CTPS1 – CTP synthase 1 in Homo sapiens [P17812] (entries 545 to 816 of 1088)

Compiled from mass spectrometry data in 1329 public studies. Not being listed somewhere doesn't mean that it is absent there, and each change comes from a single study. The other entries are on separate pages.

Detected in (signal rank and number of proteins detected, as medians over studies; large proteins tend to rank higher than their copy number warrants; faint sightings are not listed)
• choroid plexus organoids [#1700 of 6300 (1 study)]
• peripheral blood AML blasts [#1600 of 5500 (1 study)]
• SNU-387 cells [#1700 of 6300 (2 studies, 1600 to 1800)]
• valve interstitial cells [#1900 of 7600 (1 study)]
• Panc 10.05 cells [#1600 of 5500 (1 study)]
• thoracic aorta [#1800 of 6800 (1 study)]
• frontal lobe [#1200 of 3000 (1 study)]
• acute myeloid leukemia cells [#1400 of 4300 (1 study)]
• OE33 cells [#1500 of 4600 (2 studies, 1200 to 1700)]
• renal proximal tubular epithelial cells (Homo sapiens with BK polyomavirus) [#1900 of 7500 (1 study)]
• intermediate monocytes [#1400 of 4100 (1 study)]
• metastatic pancreatic ductal adenocarcinoma tumor [#1800 of 7000 (1 study)]
• iPSC-derived microglia [#1800 of 6500 (3 studies, 930 to 1800)]
• cortical neurons [#1000 of 2200 (1 study)]
• stem cell-derived cardiomyocyte aggregates [#1400 of 4000 (1 study)]
• Purkinje cells [#1300 of 3400 (1 study)]
• bone marrow plasma cells [#1600 of 4900 (2 studies, 1500 to 1600)]
• 2-cell embryo [#1700 of 6100 (1 study)]
• internal thoracic artery endothelial cells [#1200 of 3000 (1 study)]
• CuFi-5 cells [#1400 of 3700 (1 study)]
• NLF cells [#1400 of 3600 (1 study)]
• renal proximal tubular epithelial cells [#2000 of 7500 (1 study)]
• patient-derived tumoroids [#1900 of 6600 (1 study)]
• prostate cancer cells [#2100 of 8400 (2 studies, 1200 to 3000)]
• synovial fibroblasts [#1800 of 6000 (1 study)]
• granulosa cells [#1500 of 4000 (4 studies, 1200 to 1900)]
• T47D cells [#1700 of 5200 (6 studies, 1200 to 1900)]
• hippocampal graft (Homo sapiens with Mus musculus) [#2100 of 7600 (1 study)]
• germinal vesicle oocytes [#1900 of 6000 (1 study)]
• OMM2.5 cells [#1400 of 3400 (1 study)]
• ovarian tumor [#2100 of 7300 (3 studies, 1800 to 2100)]
• intrahepatic cholangiocarcinoma cell lines [#1200 of 2700 (1 study)]
• iPSC-derived cardioids [#1600 of 4600 (1 study)]
• H1944 cells [#1300 of 2700 (1 study)]
• HGEK-16 gingival keratinocytes [#1400 of 3100 (1 study)]
• CHP-212 cells [#1100 of 1900 (1 study)]
• BxPC-3 cells [#1400 of 3300 (3 studies, 630 to 1400)]
• HGEK-16 gingival keratinocytes (Homo sapiens with Aggregatibacter aphrophilus) [#1400 of 3300 (1 study)]
• HGEK-16 gingival keratinocytes (Homo sapiens with Aggregatibacter actinomycetemcomitans) [#1400 of 3300 (1 study)]
• esophagus [#1900 of 5800 (3 studies, 1100 to 2200)]
• HGEK-16 gingival keratinocytes (Homo sapiens with Aggregatibacter aphrophilus with Aggregatibacter actinomycetemcomitans) [#1400 of 3300 (1 study)]
• OE19 cells [#1400 of 3200 (1 study)]
• colorectal tumor [#1600 of 4000 (5 studies, 920 to 2400)]
• blastocyst [#1900 of 5800 (1 study)]
• liver spheroids [#1900 of 5900 (1 study)]
• RMG-1 cells [#1300 of 2500 (1 study)]
• pancreatic ductal adenocarcinoma xenograft (Homo sapiens with Mus musculus) [#1300 of 2800 (1 study)]
• tumor [#2000 of 6200 (1 study)]
• C-33 A cells [#950 of 1400 (1 study)]
• AML blasts [#2000 of 5800 (2 studies, 1900 to 2000)]
• colon organoids [#1500 of 3300 (3 studies, 570 to 1900)]
• teratoma [#1500 of 3400 (1 study)]
• cardiac organoids [#1800 of 5000 (2 studies, 1400 to 2200)]
• pancreatic tumor [#2400 of 8200 (2 studies, 1900 to 2800)]
• fibroblasts (Homo sapiens with Human betaherpesvirus 5) [#2200 of 6900 (1 study)]
• BT-474 cells [#2000 of 5800 (4 studies, 1400 to 2300)]
• epidermis [#1100 of 1900 (1 study)]
• mature monocyte-derived dendritic cells (Homo sapiens with human herpesvirus 2) [#1600 of 3800 (1 study)]
• medulloblastoma tumor [#2400 of 8300 (1 study)]
• blood neutrophils [#1700 of 4000 (6 studies, 1200 to 1800)]
• skeletal muscle myotubes [#1500 of 3400 (2 studies, 1400 to 1700)]
• peripheral blood mononuclear cells [#2100 of 5900 (5 studies, 1100 to 2600)]
• colon mucosa [#1700 of 4000 (2 studies, 1200 to 2200)]
• HCT-15 cells [#2100 of 5900 (2 studies, 1100 to 3000)]
• QH cells [#1600 of 3500 (1 study)]
• HepaRG cells [#1300 of 2300 (2 studies)]
• MUTZ-3 cells [#1800 of 4200 (1 study)]
• ARPE-19 cells [#2200 of 6600 (2 studies, 1900 to 2600)]
• HSC-6 cells [#1600 of 3200 (1 study)]
• prostate cancer organoids [#2300 of 7100 (1 study)]
• retinal pigment epithelium [#2300 of 7100 (1 study)]
• cytotrophoblast progenitor cells [#1500 of 2900 (1 study)]
• pelvis [#2100 of 5400 (1 study)]
• perirhinal cortex [#2000 of 4900 (1 study)]
• monocyte-derived mature dendritic cells [#1700 of 3900 (1 study)]
• ventricular zone [#1400 of 2600 (1 study)]
• stem cell-derived islets [#1900 of 4700 (1 study)]
• epithelial cells [#1500 of 2900 (1 study)]
• monocytes (Homo sapiens with Zika virus) [#1500 of 2800 (1 study)]
• colon submucosa/wall [#1600 of 3000 (1 study)]
• liver metastasis [#2400 of 7000 (1 study)]
• skin [#1700 of 3400 (6 studies, 840 to 2300)]
• regulatory T cells [#1600 of 3100 (1 study)]
• sperm [#2000 of 5000 (3 studies, 1400 to 2600)]
• vertebra [#2200 of 5700 (1 study)]
• Huh7 cells (Homo sapiens with Dengue virus) [#1200 of 1800 (1 study)]
• memory T cells [#2200 of 5500 (1 study)]
• tumor interstitial fluid [#1400 of 2200 (1 study)]
• HFF cells infected with parasites (Toxoplasma gondii with Homo sapiens) [#1900 of 4000 (1 study)]
• Tig120 fibroblasts [#1700 of 3500 (1 study)]
• SGBS preadipocytes [#1500 of 2600 (1 study)]
• lung tumor [#2100 of 4700 (5 studies, 1600 to 3600)]
• colon [#2000 of 4500 (4 studies, 1700 to 2800)]
• hippocampus [#1900 of 4100 (4 studies, 1200 to 2700)]
• microglia [#2600 of 7200 (1 study)]
• substantia nigra [#2100 of 5000 (2 studies, 2100 to 2200)]
• oocytes [#1300 of 1900 (1 study)]
• ovarian carcinoma [#2000 of 4400 (1 study)]
• pancreatic β-like cell spheroids [#1500 of 2400 (1 study)]
• CA1 region of hippocampus [#2200 of 5300 (1 study)]
• monocyte-derived mature dendritic cells (Homo sapiens with Human alphaherpesvirus 2) [#1900 of 3900 (1 study)]
• soleus muscle [#2300 of 5800 (1 study)]
• vertebra bone marrow [#2300 of 5400 (1 study)]
• naive T cells [#2300 of 5400 (1 study)]
• monocyte-derived macrophages [#2400 of 5800 (5 studies, 700 to 2700)]
• macrophages [#1900 of 3600 (2 studies, 1100 to 2700)]
• lung [#2300 of 5300 (6 studies, 830 to 3200)]
• iPSC-derived macrophages [#2700 of 7200 (2 studies, 2600 to 2700)]
• myotubes [#1600 of 2500 (3 studies, 990 to 1600)]
• ascending colon [#1500 of 2300 (1 study)]
• conventional CD4+ T cells [#1700 of 3000 (1 study)]
• kidney organoids [#2000 of 3800 (2 studies, 1600 to 2300)]
• monocyte-derived mature dendritic cells (Homo sapiens with Human alphaherpesvirus 1) [#2000 of 3900 (1 study)]
• transplanted colon organoids [#2200 of 4700 (1 study)]
• monocytes [#1700 of 2900 (4 studies, 1300 to 2600)]
• intestinal organoid monolayers (Homo sapiens with microbial community) [#2600 of 6300 (1 study)]
• entorhinal cortex [#2200 of 4800 (1 study)]
• OMM2.3 cells [#1900 of 3300 (1 study)]
• stratum corneum [#1900 of 3500 (1 study)]
• urinary bladder [#2200 of 4600 (1 study)]
• neutrophils [#1900 of 3200 (3 studies, 1300 to 2000)]
• breast tumor [#2200 of 4500 (4 studies, 1300 to 3100)]
• sensorimotor cortex [#1900 of 3200 (1 study)]
• cerebral cortex [#2500 of 5500 (4 studies, 2200 to 3200)]
• iPSC-derived astrocytes [#2700 of 6800 (4 studies, 960 to 3400)]
• thymus [#1800 of 3100 (1 study)]
• H1975 cells [#1800 of 3000 (1 study)]
• exocrine pancreas parenchyma [#2600 of 5900 (1 study)]
• middle temporal gyrus [#1900 of 3200 (1 study)]
• kidney tubulointerstitium [#2800 of 6800 (1 study)]
• hepatic progenitor cells [#2000 of 3400 (1 study)]
• pancreatic neuroendocrine neoplasm [#2800 of 7000 (1 study)]
• paraganglioma [#2000 of 3500 (1 study)]
• olfactory bulb [#1900 of 3000 (2 studies, 1400 to 2300)]
• skull [#2200 of 4200 (2 studies, 2100 to 2300)]
• SW1710 cells [#1700 of 2500 (1 study)]
• RH36 cells [#2300 of 4300 (1 study)]
• hepatocyte spheroids [#2100 of 3700 (1 study)]
• sonicate fluid [#1800 of 2700 (1 study)]
• parietal cortex [#2100 of 3700 (1 study)]
• pelvis bone marrow [#2600 of 5500 (1 study)]
• mammary xenograft tumor (Homo sapiens with Mus musculus) [#3200 of 8100 (1 study)]
• kidney cortex [#2800 of 6200 (1 study)]
• LGG275 astrocytoma cells [#2600 of 5300 (1 study)]
• hepatocyte-like cells [#2000 of 3300 (1 study)]
• synovial membrane [#3000 of 7000 (1 study)]
• astrocytes (Homo sapiens with Severe acute respiratory syndrome coronavirus 2) [#2700 of 5600 (1 study)]
• pancreatic stroma [#2600 of 5300 (1 study)]
• glioblastoma tumor [#2000 of 3100 (1 study)]
• mature monocyte-derived dendritic cells [#2200 of 3800 (1 study)]
• primary hepatocytes [#2700 of 5400 (2 studies, 2400 to 2900)]
• chronic lymphocytic leukemia cells [#2300 of 3800 (3 studies, 1600 to 2500)]
• carotid atherosclerotic plaque [#2400 of 4400 (1 study)]
• SCC-25 cells [#2100 of 3300 (1 study)]
• frontal cortex [#2600 of 5100 (2 studies, 1800 to 3400)]
• left atrium [#2700 of 5300 (1 study)]
• temporal cortex [#2600 of 4800 (2 studies, 2400 to 2800)]
• mature monocyte-derived dendritic cells (Homo sapiens with human herpesvirus 1) [#2300 of 3800 (1 study)]
• astrocytes (Homo sapiens with Human immunodeficiency virus 1 with Severe acute respiratory syndrome coronavirus 2) [#2800 of 5600 (1 study)]
• liver [#2600 of 4900 (13 studies, middle half 2300 to 3100)]
• colorectal adenoma [#2700 of 5200 (2 studies, 2100 to 3300)]
• hepatocytes [#2400 of 3900 (2 studies, 2100 to 2600)]
• epidermal keratinocytes [#2100 of 2900 (3 studies, 840 to 2300)]
• differentiated neurons [#2100 of 3200 (1 study)]
• pancreas [#3000 of 6400 (2 studies, 2700 to 3300)]
• white matter [#2300 of 3600 (3 studies, 920 to 2300)]
• exocrine pancreas [#3200 of 6700 (1 study)]
• prostate [#2600 of 4700 (2 studies, 1100 to 4200)]
• breast [#3200 of 6600 (2 studies, 1500 to 4800)]
• premotor cortex [#2400 of 3700 (1 study)]
• adrenal gland [#3200 of 6900 (2 studies, 2700 to 3800)]
• rectal cancer [#2500 of 4000 (1 study)]
• skull bone marrow [#2600 of 4300 (1 study)]
• colon goblet cells [#3200 of 6800 (1 study)]
• myocardium [#3000 of 6000 (1 study)]
• kidney [#2900 of 5400 (2 studies, 2700 to 3200)]
• PEO1 cells [#3200 of 6300 (1 study)]
• pancreatic islets [#3100 of 5800 (2 studies, 2600 to 3500)]
• brain [#2900 of 5100 (3 studies, 2100 to 2900)]
• proximal tubular epithelial cells [#3200 of 6400 (1 study)]
• peripheral blood leukocytes [#2600 of 4100 (1 study)]
• temporal lobe [#2500 of 3800 (1 study)]
• tonsil [#2900 of 5000 (1 study)]
• CD4+CCR6+ T cells [#2900 of 5000 (1 study)]
• endometrium [#2600 of 4000 (1 study)]
• brainstem [#2600 of 4000 (1 study)]
• articular chondrocytes [#3500 of 7200 (1 study)]
• jejunal mucosa [#3300 of 6400 (1 study)]
• right atrium [#3100 of 5200 (2 studies, 2800 to 3400)]
• OV231 cells [#3600 of 7200 (1 study)]
• subcutaneous adipose tissue [#2700 of 3900 (1 study)]
• bronchoalveolar lavage fluid [#3000 of 4600 (1 study)]
• N/TERT-1 keratinocytes [#3900 of 6900 (1 study)]
• dentate gyrus [#3300 of 4900 (1 study)]
• cultured adipocytes [#3700 of 6000 (1 study)]
• anterior lens capsule [#3500 of 5500 (1 study)]
• left ventricle [#3800 of 6200 (3 studies, 2800 to 4500)]
• jejunal enterocytes [#4000 of 6200 (1 study)]
• interventricular septum [#3800 of 5400 (1 study)]

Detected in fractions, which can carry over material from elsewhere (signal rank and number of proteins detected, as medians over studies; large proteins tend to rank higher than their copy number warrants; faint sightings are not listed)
• HT-1197 cells, amyloid fraction [#30 of 1500 (1 study)]
• HEK293 cells, cytosol [#120 of 3500 (1 study)]
• fibroblasts, cytosol [#240 of 6100 (1 study)]
• HEK293F cells, cytoplasm [#230 of 5700 (1 study)]
• fibroblasts, cytosol (Homo sapiens with Murine respirovirus) [#240 of 5900 (1 study)]
• HEK293 cells, soluble fraction [#210 of 4300 (1 study)]
• iPSC-derived cortical neurons, insoluble fraction [#190 of 3200 (1 study)]
• HEK293 cells, polysome fractions 9-10 [#180 of 2900 (1 study)]
• Expi293F cells, extracellular vesicles [#220 of 2900 (1 study)]
• ARH-77 cells, cell surface [#210 of 2500 (1 study)]
• HEK293F cells, cytosol [#250 of 2900 (1 study)]
• U2OS cells, SDS-insoluble fraction [#150 of 1000 (1 study)]
• MDA-MB-231 cells, sheddome supernatant [#230 of 2100 (1 study)]
• PANC-1 cells, extracellular vesicles [#260 of 2500 (1 study)]
• KOPN-8 cells, cell surface [#240 of 2100 (1 study)]
• LAPC-4 cells, extracellular vesicles [#400 of 5600 (1 study)]
• HEK293T cells, FUS droplets [#260 of 2400 (1 study)]
• HEK293 cells, culture medium [#280 of 2500 (1 study)]
• BEL-1 cells, cell surface [#310 of 2300 (1 study)]
• PANC-1 cells, culture medium [#350 of 2800 (1 study)]
• HEK293 cells, polysome fractions 11-20 [#320 of 2300 (1 study)]
• T128 cells, cell surface [#350 of 2800 (1 study)]
• DOK cells, migrasomes [#320 of 2300 (1 study)]
• EBV B lymphoblastoid cells, cell surface [#360 of 2700 (1 study)]
• primary NK cells, extracellular vesicles [#290 of 1700 (1 study)]
• JEG-3 cells, extracellular vesicles [#280 of 1600 (1 study)]
• AMO-1 cells, cell surface [#360 of 2600 (1 study)]
• MDA-MB-468 cells, culture medium [#350 of 2400 (1 study)]
• RT4 cells, amyloid fraction [#260 of 1300 (1 study)]
• HEK293T cells, microsomes [#580 of 6400 (1 study)]
• IMR-90 cells, insoluble fraction [#640 of 7300 (1 study)]
• Jurkat cells, extracellular vesicles [#490 of 4100 (2 studies, 480 to 490)]
• 16HBE14o- cells, microvesicles [#470 of 3800 (1 study)]
• rhabdomyosarcoma cells, membranes [#510 of 4500 (1 study)]
• MIA PaCa-2 cells, soluble fraction [#340 of 2000 (1 study)]
• PANC-1 cells, cell surface [#300 of 1400 (1 study)]
• NGP cells, plasma membrane [#590 of 5500 (1 study)]
• vascular smooth muscle cells, extracellular vesicles [#500 of 3900 (1 study)]
• RPMI 8226 cells, cell surface [#450 of 2900 (2 studies, 400 to 500)]
• JEG-3 cells, extracellular vesicles (Homo sapiens with Zika virus) [#350 of 1600 (1 study)]
• RS4;11 cells, cell surface [#440 of 2600 (1 study)]
• MEG-01 cells, secretome [#420 of 2300 (1 study)]
• C-33 A cells, cytoplasm [#420 of 2300 (1 study)]
• K562 cells, NP-40-soluble fraction [#640 of 5400 (1 study)]
• MHCC97L cells, extracellular vesicles [#340 of 1500 (1 study)]
• HBEC34-KT cells, culture medium [#650 of 5000 (1 study)]
• L363 cells, cell surface [#500 of 3000 (1 study)]
• IMR-5 cells, plasma membrane [#650 of 4500 (1 study)]
• brain microvascular endothelial cells, extracellular vesicles [#470 of 2200 (2 studies, 400 to 540)]
• HCT116 cells, cytoplasm [#520 of 2700 (1 study)]
• HEK293T cells, extracellular vesicles [#490 of 2300 (4 studies, 460 to 570)]
• Huh7 cells, cytoplasm [#780 of 5700 (1 study)]
• MIHA cells, extracellular vesicles [#450 of 1800 (1 study)]
• iPSC-derived cardiac fibroblast matrix, decellularized extracellular matrix [#820 of 5700 (1 study)]
• MDA-MB-231 cells, cytosol [#710 of 4200 (1 study)]
• MOLM-13 cells, mitochondria [#510 of 2100 (1 study)]
• cerebral cortex, sarkosyl-insoluble fraction [#480 of 1800 (1 study)]
• SiHa cells, cytoplasm [#520 of 2200 (1 study)]
• 16HBE14o- cells, microvesicles (Homo sapiens with Mycobacteroides abscessus) [#760 of 4500 (1 study)]
• brain microvascular endothelial cells, culture medium [#470 of 1700 (1 study)]
• myoblasts, membranes [#640 of 3000 (1 study)]
• kidney organoids, cellular fraction [#760 of 4100 (1 study)]
• REH cells, cell surface [#570 of 2300 (1 study)]
• BLaER1 cells, chromatin [#830 of 4800 (1 study)]
• SHEP21N cells, membranes [#690 of 3200 (1 study)]
• BEAS-2B cells, cytoplasm [#770 of 3800 (1 study)]
• BV-173 cells, cell surface [#630 of 2500 (1 study)]
• KE-37 cells, centrosomes [#700 of 3000 (1 study)]
• H1299 cells, nuclear inclusions [#740 of 3300 (1 study)]
• SUIT-2 cells, culture medium [#550 of 1900 (1 study)]
• MDA-MB-231 cells, culture medium [#670 of 2700 (1 study)]
• HEK293T cells, lysosomes [#660 of 2600 (1 study)]
• apoptotic bodies, extracellular vesicles [#610 of 2200 (1 study)]